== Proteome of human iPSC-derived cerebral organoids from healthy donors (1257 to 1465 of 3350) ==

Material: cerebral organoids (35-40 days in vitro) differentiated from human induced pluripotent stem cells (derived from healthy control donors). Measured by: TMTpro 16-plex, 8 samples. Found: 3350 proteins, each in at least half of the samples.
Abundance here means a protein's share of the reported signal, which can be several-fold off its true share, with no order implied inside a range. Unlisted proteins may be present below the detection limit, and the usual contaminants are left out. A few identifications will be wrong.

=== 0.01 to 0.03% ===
ACAT1 – Acetyl-CoA acetyltransferase, mitochondrial
ACOT13 – Acyl-coenzyme A thioesterase 13
AGPS – Alkyldihydroxyacetonephosphate synthase, peroxisomal
AKAP12 – A-kinase anchor protein 12
AKR1C1/AKR1C2/AKR1C4 – Aldo-keto reductase family 1 member C1
ALDH3A2 – Aldehyde dehydrogenase family 3 member A2
ARL6IP5 – PRA1 family protein 3
ASPH – Aspartyl/asparaginyl beta-hydroxylase
ASS1 – Argininosuccinate synthase
ATP1B1 – Sodium/potassium-transporting ATPase subunit beta-1
ATP5F1D – ATP synthase F(1) complex subunit delta, mitochondrial
ATXN2L – Ataxin-2-like protein
BAZ1B – Tyrosine-protein kinase BAZ1B
BTBD17 – BTB/POZ domain-containing protein 17
C1QBP – Complement component 1 Q subcomponent-binding protein, mitochondrial
CARS1 – Cysteine--tRNA ligase, cytoplasmic
CASK – Peripheral plasma membrane protein CASK
CAST – Calpastatin
CBS – Cystathionine beta-synthase
CHMP2A – Charged multivesicular body protein 2a
CHORDC1 – Cysteine and histidine-rich domain-containing protein 1
CIAPIN1 – Anamorsin
COL5A2 – Collagen alpha-2(V) chain
CPNE3/CPNE8/CPNE5 – Copine-3
CRYZ – Quinone oxidoreductase
CSNK2A2 – Casein kinase II subunit alpha'
CTCF – Transcriptional repressor CTCF
DCXR – L-xylulose reductase
DDX21 – Nucleolar RNA helicase 2
DES – Desmin
DIAPH1 – Protein diaphanous homolog 1
DNAJB11 – DnaJ homolog subfamily B member 11
DNM2 – Dynamin-2
DRG1 – Developmentally-regulated GTP-binding protein 1
DSG2 – Desmoglein-2
DYNLT1 – Dynein light chain Tctex-type 1
ECI1 – Enoyl-CoA delta isomerase 1, mitochondrial
EIF3G – Eukaryotic translation initiation factor 3 subunit G
EIF6 – Eukaryotic translation initiation factor 6
ENO3 – Beta-enolase
EPHX1 – Epoxide hydrolase 1
FARSA – Phenylalanine--tRNA ligase alpha subunit
FLOT2 – Flotillin-2
FTL – Ferritin light chain
GAMT – Guanidinoacetate N-methyltransferase
GLRX – Glutaredoxin-1
GPC4 – Glypican-4
GTPBP1 – GTP-binding protein 1
IRF2BPL – Probable E3 ubiquitin-protein ligase IRF2BPL
KHDRBS1/KHDRBS2 – KH domain-containing, RNA-binding, signal transduction-associated protein 1
LIN28A – Protein lin-28 homolog A
LRPAP1 – Alpha-2-macroglobulin receptor-associated protein
LUC7L – Putative RNA-binding protein Luc7-like 1
MAP1S – Microtubule-associated protein 1S
MATN1 – Matrilin-1
NAGK – N-acetyl-D-glucosamine kinase
NDUFS7 – NADH dehydrogenase [ubiquinone] iron-sulfur protein 7, mitochondrial
NELFCD – Negative elongation factor C/D
NUDT1 – Oxidized purine nucleoside triphosphate hydrolase
NUDT2 – Bis(5'-nucleosyl)-tetraphosphatase [asymmetrical]
NUDT9 – ADP-ribose pyrophosphatase, mitochondrial
NUP98 – Nuclear pore complex protein Nup98-Nup96
OGDH – 2-oxoglutarate dehydrogenase complex component E1
PABPC4 – Polyadenylate-binding protein 4
PCDHGA12/PCDHGB3 – Protocadherin gamma-A12
PDAP1 – 28 kDa heat- and acid-stable phosphoprotein
PFDN2 – Prefoldin subunit 2
PPIL1 – Peptidyl-prolyl cis-trans isomerase-like 1
PPP1CA – Serine/threonine-protein phosphatase PP1-alpha catalytic subunit
PRKRA – Interferon-inducible double-stranded RNA-dependent protein kinase activator A
PSPH – Phosphoserine phosphatase
PTBP2 – Polypyrimidine tract-binding protein 2
PTN – Pleiotrophin
RANBP2/RGPD8/RGPD5 – E3 SUMO-protein ligase RanBP2
RANGAP1 – Ran GTPase-activating protein 1
RAP2B – Ras-related protein Rap-2b
RBM8A – RNA-binding protein 8A
RCC1 – Regulator of chromosome condensation
RNPS1 – RNA-binding protein with serine-rich domain 1
RUFY3 – Protein RUFY3
SCAF8 – SR-related and CTD-associated factor 8
SDHB – Succinate dehydrogenase [ubiquinone] iron-sulfur subunit, mitochondrial
SEC24C – Protein transport protein Sec24C
SELENBP1 – Methanethiol oxidase
SFXN1 – Sideroflexin-1
SH3BGRL3 – SH3 domain-binding glutamic acid-rich-like protein 3
SIN3A – Paired amphipathic helix protein Sin3a
SMS – Spermine synthase
SNX1 – Sorting nexin-1
SNX3 – Sorting nexin-3
SRP54 – Signal recognition particle subunit SRP54
SRSF10/SRSF12 – Serine/arginine-rich splicing factor 10
SUCLG2 – Succinate--CoA ligase [GDP-forming] subunit beta, mitochondrial
SUGT1 – Protein SGT1 homolog
TMT1A – Thiol S-methyltransferase TMT1A
TOP2A – DNA topoisomerase 2-alpha
TP53I3 – Quinone oxidoreductase PIG3
TPP1 – Tripeptidyl-peptidase 1
TRA2A – Transformer-2 protein homolog alpha
TUBB6 – Tubulin beta-6 chain
UBA6 – Ubiquitin-like modifier-activating enzyme 6
UBTF – Nucleolar transcription factor 1
UQCRQ – Cytochrome b-c1 complex subunit 8
UROD – Uroporphyrinogen decarboxylase
USP47 – Ubiquitin carboxyl-terminal hydrolase 47
VRK1 – Serine/threonine-protein kinase VRK1
WBP11 – WW domain-binding protein 11
XRN2 – 5'-3' exoribonuclease 2

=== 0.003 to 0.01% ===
ABAT – 4-aminobutyrate aminotransferase, mitochondrial
ACP2 – Lysosomal acid phosphatase
AIFM1 – Apoptosis-inducing factor 1, mitochondrial
AIP – AH receptor-interacting protein
ALDH4A1 – Delta-1-pyrroline-5-carboxylate dehydrogenase, mitochondrial
AP1B1 – AP-1 complex subunit beta-1
AP2S1 – AP-2 complex subunit sigma
CAT – Catalase
CCDC124 – Coiled-coil domain-containing protein 124
CD81 – CD81 antigen
CD99 – CD99 antigen
CEBPZ – CCAAT/enhancer-binding protein zeta
CELF1 – CUGBP Elav-like family member 1
CRIP2 – Cysteine-rich protein 2
CRYZL1 – Quinone oxidoreductase-like protein 1
CSTF2T – Cleavage stimulation factor subunit 2 tau variant
CYCS – Cytochrome c
CZIB – CXXC motif containing zinc binding protein
DENR – Density-regulated protein
DHCR24 – Delta(24)-sterol reductase
DUSP3 – Dual specificity protein phosphatase 3
EBNA1BP2 – Probable rRNA-processing protein EBP2
EDF1 – Endothelial differentiation-related factor 1
EIF2A – Eukaryotic translation initiation factor 2A
EIF2B1 – Translation initiation factor eIF2B subunit alpha
EPB41 – Protein 4.1
EPPK1 – Epiplakin
ESYT1 – Extended synaptotagmin-1
FAM114A1 – Protein NOXP20
FTH1 – Ferritin heavy chain
GNAI3 – Guanine nucleotide-binding protein G(i) subunit alpha-3
GPX1 – Glutathione peroxidase 1
GRPEL1 – GrpE protein homolog 1, mitochondrial
GSTA1/GSTA3/GSTA5 – Glutathione S-transferase A1
HAGH – Hydroxyacylglutathione hydrolase, mitochondrial
HK2 – Hexokinase-2
HMGA1 – High mobility group protein HMG-I/HMG-Y
HMGN2 – Non-histone chromosomal protein HMG-17
HTATSF1 – 17S U2 SnRNP complex component HTATSF1
IPO4 – Importin-4
LDB1/LDB2 – LIM domain-binding protein 1
LETM1 – Mitochondrial proton/calcium exchanger protein
LSM6 – U6 snRNA-associated Sm-like protein LSm6
LSM8 – U6 snRNA-associated Sm-like protein LSm8
MAP4K4 – Mitogen-activated protein kinase kinase kinase kinase 4
MAPRE2 – Microtubule-associated protein RP/EB family member 2
MORF4L2 – Mortality factor 4-like protein 2
MRTO4 – mRNA turnover protein 4 homolog
MTREX – Exosome RNA helicase MTR4
MVD – Diphosphomevalonate decarboxylase
MYO1B/MYO1A – Unconventional myosin-Ib
NAT10 – RNA cytidine acetyltransferase
NDRG2 – Protein NDRG2
NDUFV1 – NADH dehydrogenase [ubiquinone] flavoprotein 1, mitochondrial
NFYC – Nuclear transcription factor Y subunit gamma
NHLRC2 – NHL repeat-containing protein 2
NPTN – Neuroplastin
NSUN2 – RNA cytosine C(5)-methyltransferase NSUN2
NUP54 – Nucleoporin p54
OPA1 – Dynamin-like GTPase OPA1, mitochondrial
PDCD5 – Programmed cell death protein 5
PDCD6 – Programmed cell death protein 6
PDPR – Pyruvate dehydrogenase phosphatase regulatory subunit, mitochondrial
PDS5A/PDS5B – Sister chromatid cohesion protein PDS5 homolog A
PDXK – Pyridoxal kinase
PFDN1 – Prefoldin subunit 1
PGP – Glycerol-3-phosphate phosphatase
PODXL – Podocalyxin
POLR2H – DNA-directed RNA polymerases I, II, and III subunit RPABC3
PPM1G – Protein phosphatase 1G
PRKAG1 – 5'-AMP-activated protein kinase subunit gamma-1
RAB10 – Ras-related protein Rab-10
RAB35 – Ras-related protein Rab-35
RAB6B – Ras-related protein Rab-6B
RBFOX2 – RNA binding protein fox-1 homolog 2
RER1 – Protein RER1
RIDA – 2-iminobutanoate/2-iminopropanoate deaminase
RPS28 – Small ribosomal subunit protein eS28
SCRN2 – Secernin-2
SEC24A – Protein transport protein Sec24A
SEC61B – Protein transport protein Sec61 subunit beta
SMARCB1 – SWI/SNF-related matrix-associated actin-dependent regulator of chromatin subfamily B member 1
SMNDC1 – Survival of motor neuron-related-splicing factor 30
SNRPA1 – U2 small nuclear ribonucleoprotein A'
SNRPB2 – U2 small nuclear ribonucleoprotein B''
SNX5 – Sorting nexin-5
SPCS2 – Signal peptidase complex subunit 2
STAT3 – Signal transducer and activator of transcription 3
SURF4 – Surfeit locus protein 4
SYMPK – Symplekin
TAF15 – TATA-binding protein-associated factor 2N
TBL2 – Transducin beta-like protein 2
TECR – Very-long-chain enoyl-CoA reductase
TNKS1BP1 – 182 kDa tankyrase-1-binding protein
TNNI1 – Troponin I, slow skeletal muscle
TRAPPC3 – Trafficking protein particle complex subunit 3
TTLL12 – Tubulin--tyrosine ligase-like protein 12
USP9X/USP9Y – Ubiquitin carboxyl-terminal hydrolase 9X
VPS25 – Vacuolar protein-sorting-associated protein 25
YAP1 – Transcriptional coactivator YAP1
YKT6 – Synaptobrevin homolog YKT6